t-SNARE coiled-coil homology domain-containing protein (syx-7) in Caenorhabditis elegans

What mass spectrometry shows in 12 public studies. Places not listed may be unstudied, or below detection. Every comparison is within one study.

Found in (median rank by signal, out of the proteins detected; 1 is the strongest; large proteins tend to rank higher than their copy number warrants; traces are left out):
- young adult	#2100 of 5200 (2 studies, 1800 to 2300)
- whole organism	#2300 of 4800 (4 studies, 2000 to 2700)
- whole animal	#2900 of 5200 (2 studies, 2700 to 3000)
- whole body	#2900 of 5100 (4 studies, 2700 to 3600)

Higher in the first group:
- daf-2(e1370) vs wild type, both at day 15 of adulthood [whole adult C. elegans worms]: 2.4× (n=4)